## rimO Ribosomal protein uS12 methylthiotransferase RimO in Escherichia coli

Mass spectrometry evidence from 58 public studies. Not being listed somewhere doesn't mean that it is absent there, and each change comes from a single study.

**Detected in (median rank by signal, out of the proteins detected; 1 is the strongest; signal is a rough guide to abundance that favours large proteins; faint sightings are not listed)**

- cultured cells (Escherichia coli with Escherichia virus T7); rank 400 of 2700 (1 study)
- cultured cells (Escherichia coli with Escherichia phage hildybeyeler); rank 690 of 2400 (1 study)
- cultured cells; rank 710 of 1900 (49 studies, middle half 520 to 920)
- cultured cells (Escherichia coli with Piromyces finnis); rank 810 of 1600 (1 study)
- biofilm; rank 1000 of 2100 (2 studies, 840 to 1200)

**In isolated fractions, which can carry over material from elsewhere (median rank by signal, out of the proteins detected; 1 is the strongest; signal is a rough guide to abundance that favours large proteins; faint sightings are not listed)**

- culture medium (Escherichia phage lambda with Escherichia coli); rank 280 of 1500 (1 study)
- cultured cells, membrane vesicles, gradient fraction 8; rank 350 of 2000 (1 study)
- cultured cells, membrane vesicles; rank 310 of 1500 (1 study)
- cultured cells, membrane vesicles, gradient fraction 10; rank 270 of 1100 (1 study)
- cultured cells, membrane vesicles, gradient fraction 11; rank 400 of 1900 (1 study)
- cultured cells, soluble fraction; rank 460 of 2100 (1 study)
- cultured cells, membrane vesicles, gradient fraction 7; rank 490 of 2000 (1 study)
- cultured cells, membranes; rank 560 of 2000 (1 study)

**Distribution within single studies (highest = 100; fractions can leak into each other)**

- fractions of cultured cells: membrane vesicles, gradient fraction 8 100, membrane vesicles 93, membrane vesicles, gradient fraction 11 83, membrane vesicles, gradient fraction 10 80, down to membrane vesicles, gradient fraction 3 44

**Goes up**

- Escherichia coli W3110 Δrha cells carrying a rhamnose-inducible expression vector, grown in LB | periplasmic hGH production (Hbp signal peptide) vs empty vector | quantified only in Hbp-hGH (n=3)
- uropathogenic Escherichia coli CFT073 cells grown in MOPS glucose minimal medium | aerobic vs anaerobic growth, wild type | 2x (n=3)
- Escherichia coli K-12 MG1655 cells grown in MOPS glucose minimal medium | aerobic vs anaerobic growth, wild type | 1.8x (n=3)
- Escherichia coli K-12 cells growing in LB | 45 min outgrowth vs stationary phase (0 min) | 8x (n=2)
- Escherichia coli K-12 cells growing in LB | 90 min outgrowth vs stationary phase (0 min) | 10x (n=2)
- Escherichia coli ATCC 25922 grown to early stationary phase in Mueller-Hinton broth | nitroxoline-resistant mutant M7 vs wild type | 1.7x (n=4)
- Escherichia coli BW25113 cells grown anaerobically in LB with nitrate | tusA deletion vs wild type | 1.6x (n=3)
- Escherichia coli cells grown in M9 minimal medium | glucose plus casamino acids vs glucose only, strain LY177 | 1.5x (n=3)

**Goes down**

- Escherichia coli K-12 cells | editing-deficient IleRS vs wild-type IleRS, both with clpB deletion and valine added | 2.8x (n=4)
- Escherichia coli K-12 cells | editing-deficient IleRS vs wild-type IleRS, both with clpB deletion and norvaline added | 4.5x (n=4)
- Escherichia coli K-12 cells | valine added vs no addition, editing-deficient IleRS with clpB deletion | 2.8x (n=4)
- Escherichia coli K-12 cells | norvaline added vs no addition, editing-deficient IleRS with clpB deletion | 4.9x (n=4); this study has 2 more such comparisons
- Escherichia coli K-12 MG1655 cells grown in MOPS glucose minimal medium | fur deletion vs wild type, aerobic growth | 1.6x (n=3)
- Escherichia coli K-12 DH5α cells grown in M9LB medium | early stationary phase vs exponential phase | 1.5x (n=3)
- Escherichia coli K-12 MG1655 cells grown in Gutnick minimal medium and nitrogen-starved for 24 h | sdsR deletion vs wild type | 1.8x (n=3)
- Escherichia coli BW25113 cells grown anaerobically in LB with nitrate | 2,2'-dipyridyl (iron chelation) vs no chelator, in tusA deletion | 1.8x (n=3)
- soluble fraction of E. coli delta metC cells grown in minimal medium to stationary phase | Resc4 expression vs natural metC expression | 3.6x (n=3)

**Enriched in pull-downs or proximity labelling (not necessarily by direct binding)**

- probe-labelled Escherichia coli K-12 cells, avidin pull-down | probe A-PM-P2 50 µM vs DMSO | 2.2x (n=4)